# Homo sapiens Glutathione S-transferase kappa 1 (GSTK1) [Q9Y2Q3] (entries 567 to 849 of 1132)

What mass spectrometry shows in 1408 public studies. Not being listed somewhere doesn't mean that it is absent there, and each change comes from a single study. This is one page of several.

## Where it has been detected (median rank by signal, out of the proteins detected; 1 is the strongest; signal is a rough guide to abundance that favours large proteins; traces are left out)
A549-ACE2 cells: no. 1500 of 5400 (2 studies, 1400 to 1600)
pancreatic ductal adenocarcinoma cells: no. 790 of 1400 (1 study)
A549-hACE2 cells (Homo sapiens with Severe acute respiratory syndrome coronavirus 2): no. 1700 of 6700 (1 study)
mammary gland: no. 640 of 950 (1 study)
Huh7 cells (Homo sapiens with Zika virus): no. 890 of 1800 (1 study)
tubulointerstitium: no. 750 of 1300 (1 study)
A549-ACE2 cells (Homo sapiens with Severe acute respiratory syndrome coronavirus 2): no. 1600 of 5400 (2 studies, 1500 to 1600)
coronary artery endothelial cells: no. 1300 of 3900 (4 studies, 580 to 2000)
umbilical cord blood: no. 990 of 2200 (1 study)
RS4;11 cells: no. 1600 of 5800 (1 study)
myoblasts: no. 1100 of 2700 (2 studies, 880 to 1300)
mature scar: no. 800 of 1400 (1 study)
B-ALL cells: no. 910 of 1800 (1 study)
H4 neuroglioma cells: no. 1300 of 3500 (1 study)
SKOV3-IP1 cells: no. 1700 of 6300 (1 study)
SCC-25 cells: no. 1200 of 3300 (1 study)
Huh7 xenograft tumor (Homo sapiens with Mus musculus): no. 1400 of 4400 (1 study)
JHOC-5 cells: no. 1800 of 6900 (2 studies, 1600 to 1900)
MelJuSo cells: no. 1500 of 5000 (2 studies, 900 to 2200)
frontal cortex: no. 1400 of 4100 (3 studies, 1400 to 1500)
MO3.13 cells: no. 1200 of 3200 (1 study)
NB1 cells: no. 2000 of 8300 (2 studies, 1500 to 2400)
MRC-5 cells (Homo sapiens with Simian adenovirus Y25 with Severe acute respiratory syndrome coronavirus 2): no. 1700 of 5900 (1 study)
ALL-SIL cells: no. 1200 of 3300 (1 study)
aortic smooth muscle cells: no. 1600 of 5300 (1 study)
carotid atherosclerotic plaque: no. 1200 of 3000 (2 studies, 1100 to 1300)
Huh7 cells (Homo sapiens with Poliovirus): no. 920 of 1800 (1 study)
urothelial tumoroids: no. 1300 of 3800 (1 study)
gastric tumor tissue immune cells: no. 880 of 1600 (1 study)
HT-1080 cells: no. 1500 of 5000 (5 studies, 1200 to 2900)
HFF-1 cells (Homo sapiens with Monkeypox virus): no. 1200 of 3000 (1 study)
imBMEP-A cells: no. 1300 of 3500 (1 study)
SNU-C5 cells: no. 1900 of 8000 (1 study)
MOLT-16 cells: no. 1300 of 3400 (1 study)
HFFF-TERT fibroblasts (Homo sapiens with human cytomegalovirus): no. 1700 of 5800 (1 study)
RKO cells: no. 1700 of 5900 (7 studies, 700 to 3300)
Panc-1 cells: no. 1400 of 3700 (8 studies, middle half 1300 to 1500)
SK-OV-3 cells: no. 1500 of 4400 (4 studies, 1200 to 2000)
HSC-6 cells: no. 1300 of 3200 (1 study)
UPMD2 cells: no. 1300 of 3200 (1 study)
neural stem cells: no. 2100 of 8400 (2 studies, 1800 to 2300)
metastatic pancreatic ductal adenocarcinoma tumor: no. 1900 of 7000 (1 study)
CFPAC-1 cells: no. 1000 of 2200 (2 studies, 870 to 1200)
HSB-2 cells: no. 1300 of 3300 (1 study)
mammary epithelial and breast cancer cell lines: no. 1500 of 4300 (1 study)
MDA-MB-435 cells: no. 1000 of 2000 (1 study)
BE(2)-C cells: no. 1700 of 5400 (2 studies, 1500 to 1800)
T-REx-293 cells: no. 1900 of 7100 (2 studies, 1700 to 2100)
glomerulus: no. 1200 of 2900 (2 studies, 1100 to 1400)
CCRF-CEM cells: no. 1400 of 3600 (1 study)
type 2 skeletal muscle fibers: no. 990 of 1900 (1 study)
lung alveoli: no. 940 of 1700 (1 study)
pancreatic tumor stroma: no. 1000 of 1900 (1 study)
92-1 cells: no. 1200 of 2900 (1 study)
epithelium overlying fibroblastic foci: no. 1100 of 2500 (1 study)
HEK293 cells: no. 1800 of 6500 (40 studies, middle half 1300 to 2300)
intestine: no. 1100 of 2400 (2 studies, 710 to 1500)
menstrual blood-derived mesenchymal stem cells: no. 820 of 1300 (1 study)
MEG-01 cells: no. 2000 of 7300 (2 studies, 1900 to 2000)
BT12 cells: no. 1100 of 2400 (1 study)
aortic valve: no. 1400 of 3800 (1 study)
SCC61 cells: no. 1300 of 3300 (1 study)
lymphoblastoid cells: no. 1400 of 3600 (2 studies, 1300 to 1500)
sensorimotor cortex: no. 1300 of 3200 (1 study)
SH-SY5Y cells: no. 2000 of 7300 (14 studies, middle half 1400 to 2400)
HEK293 Flp-In cells: no. 2100 of 8400 (1 study)
HPDE cells: no. 1200 of 2500 (1 study)
SEM cells: no. 2100 of 8100 (1 study)
myoblasts (Homo sapiens with Zika virus): no. 1300 of 3300 (1 study)
SK-N-BE(2) cells: no. 1900 of 6800 (2 studies, 1300 to 2500)
LP-1 cells: no. 2100 of 8100 (1 study)
cerebral organoids: no. 1800 of 6100 (7 studies, 1200 to 3100)
OMM2.5 cells: no. 1400 of 3400 (1 study)
amnion: no. 1100 of 2100 (1 study)
U2OS cells: no. 1700 of 5000 (17 studies, middle half 1400 to 2100)
786-O cells: no. 870 of 1400 (2 studies, 330 to 1400)
hematopoietic stem cells: no. 1400 of 3500 (1 study)
AMO-1 cells: no. 1700 of 5300 (1 study)
SK-MEL-147 cells: no. 2100 of 8000 (1 study)
OV81.2 cells: no. 2000 of 7200 (1 study)
LPS141 cells: no. 1900 of 6600 (1 study)
diffuse intrinsic pontine glioma cells: no. 1400 of 3300 (1 study)
KYSE-270 cells: no. 2200 of 8300 (1 study)
HCT-15 cells: no. 1800 of 5900 (2 studies, 1600 to 2000)
thymus: no. 1300 of 3100 (1 study)
ocular surface: no. 960 of 1600 (1 study)
BJ-5ta cells: no. 1900 of 6400 (1 study)
RD cells: no. 2100 of 7700 (2 studies, 2000 to 2300)
MKN45 cells: no. 1200 of 2400 (1 study)
intracellular in epithelial cells (Pseudomonas aeruginosa with Homo sapiens): no. 1600 of 4200 (1 study)
cytotrophoblast progenitor cells: no. 1300 of 2900 (1 study)
skull: no. 1600 of 4200 (2 studies, 1300 to 1800)
HBLAK cells: no. 1200 of 2400 (1 study)
H226 cells: no. 1400 of 3100 (1 study)
LNCaP-abl cells: no. 1100 of 1900 (1 study)
MOLT-4 cells: no. 1800 of 5600 (2 studies, 1400 to 2300)
AC16 cells: no. 2000 of 6500 (2 studies, 1800 to 2200)
femoral artery: no. 1500 of 3600 (1 study)
melanoma tumor: no. 1300 of 2700 (1 study)
HFF cells infected with parasites (Toxoplasma gondii with Homo sapiens): no. 1600 of 4000 (1 study)
intervertebral disc: no. 930 of 1400 (1 study)
olfactory mucosa: no. 1400 of 3300 (1 study)
Merkel cell carcinoma xenograft tumor (Homo sapiens with Mus musculus): no. 2600 of 11000 (1 study)
1BR3-hTERT cells: no. 2200 of 7400 (1 study)
fibroblastic foci: no. 1300 of 2700 (1 study)
NLF cells: no. 1500 of 3600 (1 study)
UT-7 cells: no. 1900 of 5900 (1 study)
gingiva: no. 970 of 1400 (1 study)
KG-1 cells: no. 2000 of 6000 (1 study)
spleen: no. 1500 of 3200 (1 study)
epithelial cells: no. 1400 of 2900 (1 study)
infrarenal aorta: no. 1200 of 2300 (1 study)
KG-1a cells: no. 2000 of 6000 (1 study)
middle temporal gyrus: no. 1500 of 3200 (1 study)
pancreatic stellate cells: no. 1700 of 4200 (1 study)
alveolar type 2 epithelial cells: no. 1300 of 2600 (1 study)
OE33 cells: no. 1800 of 4600 (2 studies, 1200 to 2400)
KARPAS-45 cells: no. 1500 of 3400 (1 study)
stem cell-derived islets: no. 1800 of 4700 (1 study)
A1847 cells: no. 1700 of 4400 (1 study)
RPE1 cells: no. 1600 of 3800 (4 studies, 660 to 2100)
prefrontal cortex: no. 2400 of 8500 (1 study)
iPSC-derived podocytes: no. 1500 of 3400 (1 study)
cartilage chondrocytes: no. 1500 of 3100 (1 study)
MRC-5 cells: no. 1800 of 4700 (2 studies, 1700 to 2000)
JeKo-1 cells: no. 2000 of 5500 (1 study)
SUIT-2 cells: no. 1300 of 2300 (2 studies, 1200 to 1300)
cerebral cortex: no. 2000 of 5500 (5 studies, 1500 to 4200)
prostate tumor xenograft: no. 1000 of 1500 (1 study)
HPB-ALL cells: no. 1500 of 3200 (1 study)
hTERT RPE-1 cells: no. 2300 of 7100 (3 studies, 2200 to 2600)
thrombus: no. 1300 of 2300 (1 study)
C-28/I2 cells: no. 1700 of 3800 (1 study)
HMEC-1 cells: no. 1600 of 3300 (1 study)
uterine fluid: no. 1300 of 2400 (1 study)
brain organoids (Homo sapiens with Oropouche virus): no. 2000 of 5200 (1 study)
testis: no. 2100 of 5700 (1 study)
COR-L24 cells: no. 2500 of 8500 (1 study)
bile: no. 1200 of 2000 (2 studies, 1100 to 1400)
PANC-1 and stellate cell co-culture: no. 1200 of 2000 (1 study)
RT-112 cells: no. 1400 of 2600 (2 studies)
SUP-T1 cells: no. 1400 of 2700 (2 studies, 1300 to 1600)
Ramos cells: no. 1800 of 4300 (4 studies, 1400 to 2900)
SD-1 cells: no. 2100 of 5700 (1 study)
hESC-derived organoids: no. 2400 of 7200 (1 study)
HEL92.1.7 cells: no. 2200 of 5800 (1 study)
ES-2 cells: no. 2000 of 4800 (1 study)
olfactory bulb: no. 1500 of 2700 (1 study)
OCI cells: no. 1500 of 2600 (1 study)
HEK293A cells: no. 1900 of 4400 (1 study)
2102Ep cells: no. 1600 of 3200 (1 study)
pancreatic stroma: no. 1300 of 2000 (1 study)
SQ20B cells: no. 1600 of 3200 (1 study)
dorsolateral prefrontal cortex: no. 1500 of 2800 (1 study)
HK-2 cells (Homo sapiens with Severe acute respiratory syndrome coronavirus 2): no. 1900 of 4300 (1 study)
pluripotent stem cells: no. 2200 of 5600 (1 study)
SUIT-2.028 cells: no. 1200 of 1700 (1 study)
AC16 cells (Homo sapiens with Severe acute respiratory syndrome coronavirus 2): no. 1900 of 4400 (1 study)
LN-229 cells: no. 1600 of 2900 (1 study)
neuroepithelial stem cells: no. 1700 of 3200 (1 study)
ACH-3P cells: no. 1500 of 2600 (1 study)
SW1710 cells: no. 1500 of 2500 (1 study)
BLM cells: no. 2600 of 7700 (1 study)
induced neurons: no. 2600 of 7600 (3 studies, 1100 to 3300)
SNU-423 cells: no. 2400 of 6600 (1 study)
D283 Med cells: no. 3000 of 9600 (1 study)
appendix: no. 1400 of 2000 (1 study)
BeWo b30 cells: no. 1900 of 4000 (1 study)
limbal epithelial stem cells: no. 2000 of 4100 (1 study)
LM2 cells: no. 2600 of 7400 (1 study)
RMG-1 cells: no. 1500 of 2500 (1 study)
SK-N-BE(2)-C cells: no. 2100 of 4700 (1 study)
Ishikawa cells: no. 2200 of 5400 (2 studies, 1800 to 2700)
HEL cells: no. 2300 of 5500 (1 study)
MCF7-TR cells: no. 1700 of 3100 (1 study)
medulloblastoma tumor: no. 2800 of 8300 (1 study)
medulloblastoma: no. 2800 of 7700 (2 studies, 2700 to 2800)
NUGC cells: no. 1500 of 2200 (1 study)
ovary: no. 1900 of 3600 (2 studies, 1600 to 2200)
A431/CCKBR cells: no. 1900 of 3500 (1 study)
H1792 cells: no. 1700 of 2900 (1 study)
NCI-H660 cells: no. 3100 of 9500 (1 study)
Flp-In 293 cells: no. 2800 of 7700 (1 study)
hippocampus: no. 2100 of 4200 (3 studies, 1800 to 3500)
cerebellum: no. 1900 of 3500 (2 studies, 1800 to 2100)
NIH:OVCAR-3 cells: no. 2300 of 4900 (1 study)
HAP1 cells: no. 2800 of 7100 (10 studies, middle half 2500 to 3100)
fibroblasts (Homo sapiens with Murine respirovirus): no. 2800 of 7300 (1 study)
brainstem: no. 2100 of 4000 (1 study)
OVCAR-8 cells: no. 2600 of 6000 (3 studies, 890 to 3500)
NCI-H1650 cells: no. 1900 of 3300 (1 study)
LNCaP AI cells: no. 2700 of 6700 (1 study)
KBM-7 cells: no. 2900 of 7500 (1 study)
Hep3B2.1-7 cells: no. 2700 of 6600 (1 study)
SET-2 cells: no. 2600 of 5900 (1 study)
PSN1 cells: no. 3200 of 8900 (1 study)
HGEK-16 gingival keratinocytes (Homo sapiens with Aggregatibacter actinomycetemcomitans): no. 2000 of 3300 (1 study)
HGEK-16 gingival keratinocytes (Homo sapiens with Aggregatibacter aphrophilus): no. 2000 of 3300 (1 study)
Patu-T cells: no. 1800 of 2800 (1 study)
motor cortex: no. 1900 of 3000 (1 study)
telencephalic organoids: no. 2700 of 5900 (1 study)
NALM-6 cells: no. 3200 of 8100 (1 study)
blood: no. 2100 of 3400 (1 study)
HaCaT cells (Homo sapiens with Human alphaherpesvirus 1): no. 2700 of 5800 (1 study)
sperm: no. 2500 of 5000 (4 studies, 2000 to 3200)
iPSC-derived neural cells: no. 3300 of 8300 (1 study)
QBI-293 cells: no. 3000 of 7000 (1 study)
IMR-32 cells: no. 2100 of 3200 (1 study)
iPSC-derived neuronal cells: no. 3200 of 7600 (1 study)
stem cell-derived cerebral organoids: no. 2800 of 5600 (1 study)
embryoid bodies: no. 3100 of 7200 (1 study)
HLE-B3 cells: no. 2500 of 4600 (1 study)
Mast97 cells: no. 3500 of 8700 (1 study)
HGEK-16 gingival keratinocytes (Homo sapiens with Aggregatibacter aphrophilus with Aggregatibacter actinomycetemcomitans): no. 2200 of 3300 (1 study)
meninges: no. 2100 of 3100 (1 study)
neural progenitor cells: no. 3300 of 7300 (3 studies, 2200 to 4200)
KCNR cells: no. 3600 of 8700 (1 study)
perirhinal cortex: no. 2700 of 4900 (1 study)
MAST109 cells: no. 3600 of 8700 (1 study)
parietal cortex: no. 2400 of 3700 (1 study)
naive pluripotent stem cells: no. 2600 of 4300 (1 study)
iPSC-derived astrocytes (Homo sapiens with JC polyomavirus): no. 3500 of 7600 (1 study)
UM-UC-3 cells: no. 2900 of 5200 (1 study)
dentate gyrus: no. 2900 of 4900 (1 study)
double-positive cells: no. 3200 of 5800 (1 study)
embryonic stem cells: no. 3600 of 7200 (5 studies, 1900 to 5100)
trophectoderm-like cells: no. 3900 of 8600 (1 study)
MKL-1 cells (Homo sapiens with Merkel cell polyomavirus): no. 2700 of 3900 (1 study)
NBL-S cells: no. 2700 of 3900 (1 study)
iPS cells: no. 3600 of 7100 (2 studies, 3000 to 4200)
A673 cells: no. 3300 of 5900 (2 studies, 3200 to 3400)
cortical organoids: no. 3000 of 4900 (3 studies, 2900 to 3400)
induced pluripotent stem cells: no. 3900 of 7700 (12 studies, middle half 3400 to 4100)
iPSC-derived neurons: no. 3700 of 6900 (5 studies, 2800 to 4900)
Flp-In T-REx 293 cells: no. 4100 of 8300 (1 study)
neurons: no. 3400 of 5800 (1 study)
entorhinal cortex: no. 3200 of 4800 (1 study)
midbrain organoids: no. 3900 of 6300 (1 study)
KM12L4a cells: no. 3700 of 5600 (1 study)
hippocampal graft (Homo sapiens with Mus musculus): no. 5100 of 7600 (1 study)

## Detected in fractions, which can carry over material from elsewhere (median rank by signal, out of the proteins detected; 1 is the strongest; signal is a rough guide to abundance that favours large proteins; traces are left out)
cerebral cortex, sarkosyl-insoluble fraction: no. 93 of 1800 (1 study)
glioblastoma cells, mitochondria-associated membranes: no. 290 of 7500 (1 study)
K562 cells, mitochondria soluble fraction: no. 170 of 2200 (1 study)
K562 cells, mitochondria: no. 220 of 3100 (1 study)
kidney tubulointerstitium, extracellular matrix-enriched fraction: no. 160 of 1500 (1 study)
MOLM-13 cells, mitochondria: no. 190 of 2100 (1 study)
retinal pigment epithelium, mitochondria-enriched fraction: no. 270 of 4100 (1 study)
PC-3 cells, membranes: no. 300 of 4600 (1 study)
liver, low-speed pellet: no. 270 of 3600 (1 study)
engineered vascular tissue, soluble extract: no. 420 of 8100 (1 study)
SHEP21N cells, membranes: no. 290 of 3200 (1 study)
MCF7 cells, membrane and organelle fraction: no. 230 of 1800 (1 study)
metastatic melanoma tissue, extracellular vesicles: no. 440 of 6000 (1 study)
K562 cells, mitochondria insoluble fraction: no. 300 of 2700 (1 study)
activated naive B cells, organelles: no. 130 of 470 (1 study)
HEK293T cells, mitochondria: no. 320 of 2800 (3 studies, 250 to 330)
N/TERT keratinocytes, cell surface: no. 320 of 2800 (1 study)
SH-SY5Y cells, mitochondria: no. 340 of 3000 (1 study)
liver, RIPA-soluble fraction: no. 300 of 2200 (1 study)
umbilical vein endothelial cells, mitochondria: no. 340 of 2900 (1 study)
kidney tubulointerstitium, cellular fraction: no. 290 of 2000 (1 study)
umbilical vein endothelial cells, mitochondria (Homo sapiens with Acinetobacter baumannii): no. 340 of 2600 (1 study)
fibroblasts, organelles: no. 560 of 6700 (1 study)
THP-1 macrophages, lipid droplets: no. 280 of 1600 (1 study)
angular gyrus, sarkosyl-insoluble fraction: no. 620 of 7500 (1 study)
P493-6 cells, membranes: no. 380 of 2700 (1 study)
fibroblasts, mitochondria: no. 360 of 2300 (1 study)
blood plasma, extracellular vesicles: no. 380 of 2700 (2 studies, 380 to 390)
K562 cells, lysosomal insoluble fraction: no. 450 of 3600 (1 study)
engineered vascular tissue, ECM-enriched extract (guanidine): no. 690 of 7800 (1 study)
fibroblasts, mitochondria-enriched membranes: no. 450 of 3100 (1 study)
glomerulus, cellular fraction: no. 390 of 2300 (1 study)
SK-N-AS cells, plasma membrane: no. 540 of 4400 (1 study)
fibroblasts, organelles (Homo sapiens with Murine respirovirus): no. 670 of 6700 (1 study)
HAP1 cells, mitochondria: no. 430 of 2700 (1 study)
ARPE-19 cells, early endosomes: no. 420 of 2600 (1 study)
HEK293F cells, microsomes: no. 520 of 3500 (1 study)
liver, RIPA-insoluble fraction: no. 350 of 1600 (1 study)
glomerulus, extracellular matrix-enriched fraction: no. 290 of 1100 (1 study)
16HBE14o- cells, microvesicles: no. 550 of 3800 (1 study)
pancreatic stellate cells, cell surface: no. 380 of 1800 (1 study)
adipocytes, mitochondria: no. 440 of 2000 (1 study)
A549 cells, early endosomes (Homo sapiens with Influenza A virus): no. 870 of 7400 (1 study)